# Chlorocebus sabaeus ARMT1 – Acidic residue methyltransferase 1

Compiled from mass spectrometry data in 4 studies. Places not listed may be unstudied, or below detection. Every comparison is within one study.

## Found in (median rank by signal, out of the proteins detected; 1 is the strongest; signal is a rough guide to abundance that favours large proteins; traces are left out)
Vero E6 cells; rank 1500 of 5100 (2 studies, 450 to 2600)
Vero E6 cells (Chlorocebus sabaeus with Severe acute respiratory syndrome coronavirus 2); rank 1700 of 4400 (3 studies, 500 to 1800)
COS-7 cells; rank 4500 of 7900 (1 study)